# Oryza sativa Os03g0187000 Os03g0187000 protein

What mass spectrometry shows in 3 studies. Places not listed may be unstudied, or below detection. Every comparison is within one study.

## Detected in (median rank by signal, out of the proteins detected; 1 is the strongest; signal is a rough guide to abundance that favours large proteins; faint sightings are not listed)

  leaf	#3200 of 7700 (2 studies, 2300 to 4000)
  seed	#2800 of 6000 (1 study)

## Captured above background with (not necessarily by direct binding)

  pull-downs from native extracts of 2-week-old rice seedlings; pull-down from GPX1-overexpressing line vs wild type: 3.3× (n=3)